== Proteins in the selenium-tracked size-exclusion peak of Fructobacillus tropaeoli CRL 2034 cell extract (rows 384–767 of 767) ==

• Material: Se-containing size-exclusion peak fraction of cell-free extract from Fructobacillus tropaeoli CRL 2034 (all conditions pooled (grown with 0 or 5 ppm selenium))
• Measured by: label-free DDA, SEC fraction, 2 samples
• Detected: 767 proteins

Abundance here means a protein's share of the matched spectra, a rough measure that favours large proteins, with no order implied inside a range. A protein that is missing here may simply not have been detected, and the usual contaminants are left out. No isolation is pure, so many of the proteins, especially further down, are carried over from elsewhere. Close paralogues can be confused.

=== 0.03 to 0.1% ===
gene_name	protein_name
A0A3F3H0K3	Halo peroxidase
A0A3F3HA39	Iron ABC transporter ATP-binding protein
A0A3F3HAR8	Amino acid transporter
ade	Adenine deaminase
argH	Argininosuccinate lyase
asp1	Accessory Sec system protein Asp1
atpB	ATP synthase subunit a
atpH	ATP synthase subunit delta
carA	Carbamoyl phosphate synthase small chain
citXG	Probable 2-(5''-triphosphoribosyl)-3'-dephosphocoenzyme-A synthase
cmk	Cytidylate kinase
coaE	Dephospho-CoA kinase
dapH	2,3,4,5-tetrahydropyridine-2,6-dicarboxylate N-acetyltransferase
def	Peptide deformylase
dnaA	Chromosomal replication initiator protein DnaA
engB	Probable GTP-binding protein EngB
frr	Ribosome-recycling factor
FTRO_0010590	Conserved extracellular matrix binding protein
FTRO_0010640	Putative truncated cell surface protein
FTRO_0010650	Uncharacterized protein
FTRO_0010660	Extracellular matrix binding protein
FTRO_0010760	Cell surface hydrolase
FTRO_0010810	Putative tautomerase yrdN
FTRO_0011060	Pseudouridine synthase
FTRO_0011760	Aminotransferase
FTRO_0012500	Cardiolipin synthase
FTRO_0012680	Cell division protein FtsI
FTRO_0012820	16S rRNA (cytosine(967)-C(5))-methyltransferase
FTRO_0013620	Phosphate transport system permease protein PstA
FTRO_0013630	Phosphate transport system permease protein
FTRO_0013660	CDP-diacylglycerol--glycerol-3-phosphate 3-phosphatidyltransferase
FTRO_0013670	Contains Xre-like HTH and DUF4115 domains (RodZ)
FTRO_0013790	Rhodanese-related sulfurtransferase
FTRO_0020100	Small membrane protein
FTRO_0020730	3-dehydroquinate dehydratase
FTRO_0021000	UPF0154 family (YneF)
FTRO_0021070	UPF0342 protein FTRO_0021070
FTRO_0021890	Polysaccharide transport membrane protein
FTRO_0022040	Deoxyadenosine/deoxycytidine kinase (Dck)
FTRO_0022140	YbbR-like protein
FTRO_0022230	Diacylglycerol kinase
FTRO_0030250	PpGpp synthetase catalytic domain (RelA/SpoT-type nucleotidyltranferase) (YjbM)
FTRO_0030450	Contains S4 and FtsJ domains (YqxC)
FTRO_0030570	ABC-type Mn/Zn transport systems, ATPase component
FTRO_0030770	dihydroorotate oxidase (fumarate)
FTRO_0030890	Amino acid:H+ symporter family (PotE)
FTRO_0030930	Transcription regulator
FTRO_0030950	Multidrug transport protein
FTRO_0031300	Iron-sulfur cluster assembly protein SufD
FTRO_0031410	Na(+)/H(+) antiporter
FTRO_0031420	Uncharacterized protein
FTRO_0031540	Adenine-specific DNA methylase
FTRO_0031950	Uncharacterized protein
FTRO_0040450	Hypoxanthine phosphoribosyltransferase
FTRO_0040510	UPF0053 family (TlyC)
FTRO_0040530	DUF421 family (YcaP)
FTRO_0040540	DUF3290 domain-containing protein
FTRO_0040650	Glycoprotein endopeptidase
FTRO_0040660	Phosphocarrier protein HPr
FTRO_0040800	Alanine racemase
FTRO_0040890	LemA family protein
FTRO_0041470	IpaB/EvcA family protein
FTRO_0041490	Exopolyphosphatase
FTRO_0041630	5-methyltetrahydropteroyltriglutamate--homocysteine S-methyltransferase
FTRO_0041730	ATPase component (GlnQ)
FTRO_0041740	Amino acid ABC transporter permease
FTRO_0060040	Peptidyl-prolyl cis-trans isomerase
FTRO_0060140	Contains an MCP-like domain
FTRO_0060180	Protein-export membrane protein SecG
FTRO_0060190	rRNA methylase
FTRO_0060280	RNA-binding protein YhbY (YhbY)
FTRO_0060380	Putative gluconeogenesis factor
FTRO_0060450	RNA methyltransferase
FTRO_0070030	ATPase component (GlnQ)
FTRO_0070270	ABC transporter substrate-binding protein
FTRO_0070280	Fatty acid repression mutant protein (Predicted oxidoreductase) (FMR2)
FTRO_0070320	DegV family protein
FTRO_0070360	MFS family (AraJ)
FTRO_0070420	Panthothenate kinase (CoaA)
FTRO_0070470	Xanthine/uracil permease
FTRO_0070560	LysM domain-containing protein
FTRO_0070710	rRNA methylase
FTRO_0070790	16S RNA G1207 methylase RsmC
FTRO_0070810	DNA-directed DNA polymerase
FTRO_0070830	DUF2508 family protein
FTRO_0080100	tRNA (Uracil-5-)-methyltransferase related enzyme
FTRO_0080140	ATPase component (AppF)
FTRO_0080160	Dipeptide/oligopeptide/nickel ABC transporter permease
FTRO_0080250	Inosine-uridine nucleoside N-ribohydrolase (URH1)
FTRO_0080280	histidine kinase
FTRO_0080450	HD domain protein
FTRO_0100010	Schlafen group 3-like DNA/RNA helicase domain-containing protein
FTRO_0100020	Acid sugar phosphatase
FTRO_0100070	Chloride transporter, ClC family
FTRO_0120080	Sporulation initiation inhibitor protein Soj
FTRO_0130200	Phage capsid-like C-terminal domain-containing protein
gatC	Aspartyl/glutamyl-tRNA(Asn/Gln) amidotransferase subunit C
gatD	Lipid II isoglutaminyl synthase (glutamine-hydrolyzing) subunit GatD
glnH	Amino acid ABC transporter periplasmic protein
glyQ	Glycine--tRNA ligase alpha subunit
grpE	Protein GrpE
gshR1	Glutathione reductase
guaC	GMP reductase
hpk3	histidine kinase
hslO	33 kDa chaperonin
infC	Translation initiation factor IF-3
ksgA	Ribosomal RNA small subunit methyltransferase A
lepA	Elongation factor 4
lysA	Diaminopimelate decarboxylase
mscL2	Large-conductance mechanosensitive channel
msrB	Peptide methionine sulfoxide reductase MsrB
nadR	NAD metabolism ATPase/kinase
nhaC	Na+/H+ antiporter NhaC/MleN (NhaC)
nusB	Transcription antitermination protein NusB
nusG	Transcription termination/antitermination protein NusG
oxaA2	Membrane protein insertase Oxa1/YidC/SpoIIIJ (YidC)
pcnB	CCA-adding enzyme
pdxS	Pyridoxal 5'-phosphate synthase subunit PdxS
polC	DNA polymerase III PolC-type
prfB	Peptide chain release factor 2
proA	Gamma-glutamyl phosphate reductase
purC	Phosphoribosylaminoimidazole-succinocarboxamide synthase
purD	Phosphoribosylamine--glycine ligase
purE	N5-carboxyaminoimidazole ribonucleotide mutase
purF	Amidophosphoribosyltransferase
purL	Phosphoribosylformylglycinamidine synthase subunit PurL
pyrB	Aspartate carbamoyltransferase
pyrE	Orotate phosphoribosyltransferase
pyrR	Bifunctional protein PyrR
R53137_KAKDMLNK_00005	Multicopper oxidase with three cupredoxin domains (Includes cell division protein FtsP and spore coat protein CotA) (SufI)
R53137_KAKDMLNK_00094	Contains S1 domains
R53137_KAKDMLNK_00105	Autotransporter adhesin (Hia)
R53137_KAKDMLNK_00107	Uracil-DNA glycosylase (Udg4)
R53137_KAKDMLNK_00122	Inositol monophosphatase family (SuhB)
R53137_KAKDMLNK_00145	GTP diphosphokinase
R53137_KAKDMLNK_00162	4-hydroxy-tetrahydrodipicolinate reductase
R53137_KAKDMLNK_00198	Lysophospholipase L1 or related esterase. Includes spore coat protein LipC/YcsK (TesA)
R53137_KAKDMLNK_00283	Probable membrane transporter protein
R53137_KAKDMLNK_00288	Glycosyltransferase
R53137_KAKDMLNK_00388	Hydrolyzes c-di-AMP and oligoRNAs (NrnA)
R53137_KAKDMLNK_00468	Lipoprotein
R53137_KAKDMLNK_00472	Capsular polysaccharide biosynthesis protein YveK (YveK)
R53137_KAKDMLNK_00479	GT2 family (WcaE)
R53137_KAKDMLNK_00556	Isoprenyl transferase
R53137_KAKDMLNK_00565	adenosylhomocysteine nucleosidase
R53137_KAKDMLNK_00577	Contains AAA domain (YhaN)
R53137_KAKDMLNK_00596	5'-nucleotidase family (UshA)
R53137_KAKDMLNK_00629	Zinc-type alcohol dehydrogenase-like protein
R53137_KAKDMLNK_00653	DUF2140 family (YpmS)
R53137_KAKDMLNK_00698	Amino acid:H+ symporter family (PotE)
R53137_KAKDMLNK_00708	DUF2278 family (YueI)
R53137_KAKDMLNK_00769	OmpR family
R53137_KAKDMLNK_00794	Involved in glycosylation of proteins and lipid IVA (ArnT)
R53137_KAKDMLNK_00837	Biotin carboxyl carrier protein of acetyl-CoA carboxylase
R53137_KAKDMLNK_00840	Malonyl CoA-acyl carrier protein transacylase
R53137_KAKDMLNK_00925	LAS superfamily (LdcB)
R53137_KAKDMLNK_00991	ATPase component (PhnK)
R53137_KAKDMLNK_00998	Acetyl esterase/lipase (Aes)
R53137_KAKDMLNK_01133	Restriction endonuclease Mrr (Mrr)
R53137_KAKDMLNK_01140	Abortive phage infection protein C-terminal domain-containing protein
R53137_KAKDMLNK_01160	Permease component (SalY)
R53137_KAKDMLNK_01291	DNA replication protein DnaC (DnaC)
R53137_KAKDMLNK_01296	Superfamily II DNA and RNA helicase (SrmB)
R53137_KAKDMLNK_01321	HD superfamily phosphohydrolase (YdhJ)
R53137_KAKDMLNK_01327	VIT1/CCC1 family (Ccc1)
R53137_KAKDMLNK_01353	Glycosyltransferase involved in cell wall bisynthesis (RfaB)
R53137_KAKDMLNK_01397	Quaternary amine transport ATP-binding protein
R53137_KAKDMLNK_01481	ATPase component (GlnQ)
recN	DNA repair protein RecN
rplI	Large ribosomal subunit protein bL9
rplR	Large ribosomal subunit protein uL18
rplU	Large ribosomal subunit protein bL21
rpmC	Large ribosomal subunit protein uL29
rpsQ	Small ribosomal subunit protein uS17
rpsU	Small ribosomal subunit protein bS21
rsgA	Small ribosomal subunit biogenesis GTPase RsgA
rsmH	Ribosomal RNA small subunit methyltransferase H
sufB	ABC transporter-associated protein
tgt	Queuine tRNA-ribosyltransferase
thrB	Homoserine kinase
tmcAL	tRNA(Met) cytidine acetate ligase
tmk	Thymidylate kinase
tpiA	Triosephosphate isomerase
uppP	Undecaprenyl-diphosphatase
uvrC	UvrABC system protein C
yidC	Membrane protein insertase YidC

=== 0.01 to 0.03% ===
gene	name
aapA	Gamma-aminobutyrate permease
addA	ATP-dependent helicase/nuclease subunit A
aroC	Chorismate synthase
citD	Citrate lyase acyl carrier protein
divIB	Cell division protein DivIB
dltC	D-alanyl carrier protein
fabH	Beta-ketoacyl-[acyl-carrier-protein] synthase III
fabZ	3-hydroxyacyl-[acyl-carrier-protein] dehydratase FabZ
fmt	Methionyl-tRNA formyltransferase
folD	Bifunctional protein FolD
folE	GTP cyclohydrolase 1
FTRO_0010130	Cyclic nucleotide-binding protein
FTRO_0010520	Acetolactate synthase
FTRO_0011410	DUF448 family (YlxR)
FTRO_0011560	Pseudouridine synthase
FTRO_0011720	Chromosome replication initiation protein dnaD
FTRO_0011750	DUF5590 domain-containing protein
FTRO_0011790	N-acetyldiaminopimelate deacetylase
FTRO_0012180	NOL1/NOP2/FMU family (Ncl1)
FTRO_0012290	DedA family protein
FTRO_0012330	Flavodoxin
FTRO_0012350	Phosphatidylglycerophosphatase
FTRO_0012410	NADH-flavin reductase (YwnB)
FTRO_0012740	General stress protein
FTRO_0012810	Protein serine/threonine phosphatase
FTRO_0012860	Bacterial Pleckstrin homology domain-containing protein
FTRO_0013270	PadR family (PadR)
FTRO_0013360	Acetyltransferase, gnat family
FTRO_0013420	dITP/XTP pyrophosphatase
FTRO_0020370	Putative nucleoside-diphosphate-sugar epimerase
FTRO_0020570	Putative tRNA-m1A22 methylase
FTRO_0020740	Galactose mutarotase
FTRO_0020790	Purine deoxyribosyltransferase
FTRO_0020800	Hydroxymethylglutaryl-CoA synthase
FTRO_0021100	DUF2187 domain-containing protein
FTRO_0021180	Transcriptional regulator
FTRO_0021240	Nicotinamide mononucleotide transporter
FTRO_0021300	Uncharacterized protein
FTRO_0021330	Multidrug ABC transporter ATPase
FTRO_0021340	Cell-cycle regulation histidine triad protein
FTRO_0021470	Integral membrane protein
FTRO_0021540	Nucleobase:cation symporter 2 ( NCS2) family (NCS2)
FTRO_0021700	Putative tRNA (cytidine(34)-2'-O)-methyltransferase
FTRO_0021880	YitT family protein
FTRO_0022160	Na+/H+ antiporter
FTRO_0022180	Cytoplasmic protein
FTRO_0030230	Pseudouridine synthase
FTRO_0030380	Uncharacterized protein
FTRO_0030400	Glutamyl aminopeptidase
FTRO_0030510	Uncharacterized protein
FTRO_0030530	DUF1541 domain-containing protein
FTRO_0030610	Mg-dependent DNase
FTRO_0030650	3-hydroxyacyl-CoA dehydrogenase, NAD binding domain protein
FTRO_0030870	4-aminobutyrate aminotransferase
FTRO_0031770	NTP pyrophosphohydrolase including oxidative damage repair enzymes
FTRO_0032020	TM2 domain
FTRO_0040160	DUF2785 domain-containing protein
FTRO_0040170	Peptodoglycan polymerase FtsW/RodA/SpoVE (FtsW)
FTRO_0040180	DUF2969 domain-containing protein
FTRO_0040590	HAD superfamily hydrolase
FTRO_0040670	Threonylcarbamoyl-AMP synthase
FTRO_0040760	S1-C subfamily
FTRO_0041360	Amino acid ABC transporter permease
FTRO_0041380	Contains Zn-binding and two AraC-type DNA-binding domains (AdaA)
FTRO_0041790	DUF805 domain-containing protein
FTRO_0041830	Predicted N-acetyltransferase YhbS (YhbS)
FTRO_0050120	Integral membrane protein
FTRO_0050250	Uncharacterized protein
FTRO_0050350	2-amino-4-hydroxy-6-hydroxymethyldihydropteridine diphosphokinase
FTRO_0050400	DUF4097 domain-containing protein
FTRO_0050490	Pyridoxamine 5'-phosphate oxidase-like domain-containing protein
FTRO_0050510	Cobalt ABC transporter permease CbiQ
FTRO_0050520	Energy-coupling factor transporter ATP-binding protein EcfA2
FTRO_0060020	Uncharacterized protein
FTRO_0060090	Uncharacterized protein
FTRO_0060230	Metal-binding protein
FTRO_0060250	SAM-dependent methyltransferase
FTRO_0060300	HAD superfamily (YqeG)
FTRO_0060400	MFS family (AraJ)
FTRO_0060430	Beta-lactamase class C family (AmpC)
FTRO_0060850	Integral membrane protein
FTRO_0060870	Uncharacterized protein
FTRO_0060900	NrdF-interacting activator of class Ib ribonucleotide reductase (NrdI)
FTRO_0060990	CopG family transcriptional regulator
FTRO_0070220	ABC-type transport system for multi-copper enzyme maturation, permease component
FTRO_0070230	I kappa B kinase complex, IKAP component
FTRO_0070260	Permease component
FTRO_0070330	Predicted Fe-S cluster biosynthesis protein YqkB (YqkB)
FTRO_0070350	carbonic anhydrase
FTRO_0070730	Preprotein translocase subunit SecE (SecE)
FTRO_0070850	Cyclic di-AMP receptor DarA/PstA (DarA)
FTRO_0070950	Uncharacterized protein
FTRO_0080080	Uncharacterized protein
FTRO_0080120	Folate family ECF transporter S component
FTRO_0080170	Oligopeptide ABC transporter, permease protein
FTRO_0080190	ABC transporter ATPase
FTRO_0080200	Lactoylglutathione lyase-like protein
FTRO_0080350	Replicative DNA helicase
FTRO_0080390	Single-stranded DNA-binding protein
FTRO_0080420	MFS family (AraJ)
FTRO_0080560	3-oxoacyl-(Acyl-carrier-protein) synthase
FTRO_0100050	Glycerol uptake facilitator or related aquaporin (Major Intrinsic protein Family) (GlpF)
FTRO_0100240	Putative hemin transport system permease protein HrtB
FTRO_0100290	Uncharacterized protein
FTRO_0120130	DNA-binding response regulator
FTRO_0120170	GntR family transcriptional regulator
FTRO_0400020	DUF536 domain-containing protein
garR	Tartronate semialdehyde reductase
gmk2	Guanylate kinase
gpmA	2,3-bisphosphoglycerate-dependent phosphoglycerate mutase
hic2	L-lactate/malate dehydrogenase
hrcA	Heat-inducible transcription repressor HrcA
ispA	Geranylgeranyl pyrophosphate synthase
mecA	Adapter protein MecA
mleR	LysR family (LysR)
msrA	Peptide methionine sulfoxide reductase MsrA
murI	Glutamate racemase
mutL	DNA mismatch repair protein MutL
mutM	Formamidopyrimidine-DNA glycosylase
mutS	DNA mismatch repair protein MutS
nnrD	ADP-dependent (S)-NAD(P)H-hydrate dehydratase
nnrE	NAD(P)H-hydrate epimerase
ppnK	NAD kinase
priA	Replication restart protein PriA
proC	Pyrroline-5-carboxylate reductase
purK	N5-carboxyaminoimidazole ribonucleotide synthase
purM	Phosphoribosylformylglycinamidine cyclo-ligase
pyrAA2	Carbamoyl phosphate synthase small chain
R53137_KAKDMLNK_00012	ATPase component (ZnuC)
R53137_KAKDMLNK_00014	Involved in glycosylation of proteins and lipid IVA (ArnT)
R53137_KAKDMLNK_00045	Threonine dehydrogenase or Mannitol dehydrogenase (Mdh)
R53137_KAKDMLNK_00076	ATPase components of ABC transporters with duplicated ATPase domains (Uup)
R53137_KAKDMLNK_00101	Contains DUF161 and DUF2179 domains (YitT)
R53137_KAKDMLNK_00119	Capsular polysaccharide biosynthesis protein CpsC
R53137_KAKDMLNK_00146	MFS family (AraJ)
R53137_KAKDMLNK_00192	[Citrate [pro-3S]-lyase] ligase
R53137_KAKDMLNK_00202	Cysteine desulfurase
R53137_KAKDMLNK_00206	D-alanyl-D-alanine carboxypeptidase (DacC)
R53137_KAKDMLNK_00265	Large-conductance mechanosensitive channel (MscL)
R53137_KAKDMLNK_00273	L-asparagine transporter or related permease (AnsP)
R53137_KAKDMLNK_00426	Alkaline shock protein (Asp23) family (YloU)
R53137_KAKDMLNK_00433	Permease component (ZnuB)
R53137_KAKDMLNK_00469	Lysozyme
R53137_KAKDMLNK_00471	Teichoic acid (WcaJ
R53137_KAKDMLNK_00524	Tetratricopeptide (TPR) repeat (TPR)
R53137_KAKDMLNK_00540	Uncharacterized protein
R53137_KAKDMLNK_00547	Predicted PurR-regulated permease PerM (PerM)
R53137_KAKDMLNK_00552	DNA segregation ATPase FtsK/SpoIIIE or related protein (FtsK)
R53137_KAKDMLNK_00562	CspA family (CspC)
R53137_KAKDMLNK_00564	5'-methylthioadenosine/S-adenosylhomocysteine nucleosidase
R53137_KAKDMLNK_00576	DNA repair exonuclease SbcCD nuclease subunit (SbcD)
R53137_KAKDMLNK_00578	HD superfamily (YhaM)
R53137_KAKDMLNK_00586	Gram-positive cocci surface proteins LPxTG domain-containing protein
R53137_KAKDMLNK_00600	All-alpha NTP-PPase family (RdgB)
R53137_KAKDMLNK_00631	Ribosomal RNA small subunit methyltransferase E
R53137_KAKDMLNK_00646	pyridoxal kinase
R53137_KAKDMLNK_00649	Tetratricopeptide (TPR) repeat (TPR)
R53137_KAKDMLNK_00709	Replication-associated recombination protein RarA (DNA-dependent ATPase) (RarA)
R53137_KAKDMLNK_00725	Uncharacterized protein
R53137_KAKDMLNK_00780	Contains a TPM-fold domain (YgcG)
R53137_KAKDMLNK_00784	DUF218 family (ElyC)
R53137_KAKDMLNK_00790	AcrR family
R53137_KAKDMLNK_00800	Permease component (PhnE)
R53137_KAKDMLNK_00801	Permease component (PhnE)
R53137_KAKDMLNK_00844	MarR family (MarR)
R53137_KAKDMLNK_00891	Permease component (HisM)
R53137_KAKDMLNK_01124	Outer membrane porin OmpC/OmpF/PhoE (OmpC)
R53137_KAKDMLNK_01153	L-asparagine transporter or related permease (AnsP)
R53137_KAKDMLNK_01161	ATPase component (LolD)
R53137_KAKDMLNK_01181	Energy-coupling factor transporter ATP-binding protein EcfA2 (EcfA2)
R53137_KAKDMLNK_01184	Permease component (YadH)
R53137_KAKDMLNK_01265	Putative pre-16S rRNA nuclease
R53137_KAKDMLNK_01277	LacI/PurR family (PurR)
R53137_KAKDMLNK_01282	ATP-dependent DNA helicase RecG
R53137_KAKDMLNK_01284	Uncharacterized protein
R53137_KAKDMLNK_01294	Uncharacterized membrane protein
R53137_KAKDMLNK_01311	Cysteine desulfurase
R53137_KAKDMLNK_01315	Anaerobic ribonucleoside-triphosphate reductase (NrdD)
R53137_KAKDMLNK_01331	Uncharacterized membrane protein YfhO (YfhO)
R53137_KAKDMLNK_01345	Deoxycytidylate deaminase (ComEB)
R53137_KAKDMLNK_01352	Glycosyltransferase involved in cell wall bisynthesis (RfaB)
R53137_KAKDMLNK_01486	Uncharacterized protein
rexB	ATP-dependent helicase/deoxyribonuclease subunit B
rimM	Ribosome maturation factor RimM
rnc	Ribonuclease 3
rpe	Ribulose-phosphate 3-epimerase
rpiA	Ribose-5-phosphate isomerase A
rpoZ	DNA-directed RNA polymerase subunit omega
ruvA	Holliday junction branch migration complex subunit RuvA
sepF	Cell division protein SepF
tdk	Thymidine kinase
thiN	Thiamine diphosphokinase
trmB	tRNA (guanine-N(7)-)-methyltransferase
trmD	tRNA (guanine-N(1)-)-methyltransferase
tsaD	tRNA N6-adenosine threonylcarbamoyltransferase
whiA	Probable cell division protein WhiA
xpt	Xanthine phosphoribosyltransferase
xseA	Exodeoxyribonuclease 7 large subunit